Compounds identified in roasted turkey breast

A roasted turkey breast food sample was extracted with ethanol. The extract was analysed by reversed-phase liquid chromatography with tandem mass spectrometry in positive ion mode. Compounds were named by matching fragment spectra to reference libraries, so only a small subset of the food's metabolites is covered.

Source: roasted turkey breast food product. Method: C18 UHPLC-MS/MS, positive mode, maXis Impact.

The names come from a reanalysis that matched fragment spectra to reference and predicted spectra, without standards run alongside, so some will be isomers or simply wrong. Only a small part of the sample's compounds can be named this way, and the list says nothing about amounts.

Anserine; Piperanine; Piperine; Piperylin; Tryptophan; Tyrosine.

Anserine, a methylated histidine dipeptide that is plentiful in bird and fish muscle, is identified. Piperine, piperanine and piperylin are black pepper amides and most likely come from the seasoning on the roast.